# VIT_01s0127g00590, protein-disulfide reductase in Vitis vinifera [F6HHU6]

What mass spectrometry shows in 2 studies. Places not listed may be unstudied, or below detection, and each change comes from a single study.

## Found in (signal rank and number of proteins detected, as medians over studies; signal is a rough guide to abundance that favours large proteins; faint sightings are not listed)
* berry skin; rank 230 of 1000 (1 study)
* berry skin (Vitis vinifera with Vitis berlandieri with Vitis riparia); rank 320 of 1000 (1 study)
* young leaf (Vitis vinifera with Grapevine red blotch virus); rank 1000 of 2400 (1 study)
* young leaf; rank 1100 of 2400 (1 study)
* leaf petiole (Vitis vinifera with Grapevine red blotch virus); rank 1600 of 4000 (1 study)
* leaf petiole; rank 1900 of 3900 (1 study)
* leaf (Vitis vinifera with Grapevine red blotch virus); rank 1600 of 3000 (1 study)
* leaf; rank 1700 of 2900 (1 study)